VLN2 (Villin-2) in Oryza sativa

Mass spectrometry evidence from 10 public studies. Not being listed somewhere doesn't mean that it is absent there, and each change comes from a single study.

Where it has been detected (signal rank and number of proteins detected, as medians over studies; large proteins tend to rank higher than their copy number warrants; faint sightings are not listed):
• shoot (Oryza sativa with Rhizoctonia solani) | #140 of 4300 (1 study)
• shoot | #150 of 4300 (1 study)
• anther | #110 of 1700 (1 study)
• seedling | #260 of 4200 (1 study)
• leaf | #700 of 6800 (6 studies, 520 to 3500)
• leaf (Oryza sativa with Magnaporthe oryzae) | #760 of 2300 (1 study)
• cultured cells | #830 of 1900 (1 study)
• seed | #1700 of 6000 (1 study)

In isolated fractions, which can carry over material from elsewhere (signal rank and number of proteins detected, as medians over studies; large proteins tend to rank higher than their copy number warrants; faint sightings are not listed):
• shoot, extracellular vesicles | #300 of 3900 (1 study)
• shoot, extracellular vesicles (Oryza sativa with Rhizoctonia solani) | #380 of 3300 (1 study)

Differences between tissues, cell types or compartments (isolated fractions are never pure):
• Oryza sativa; seed vs leaf: 2.7× lower (n=3)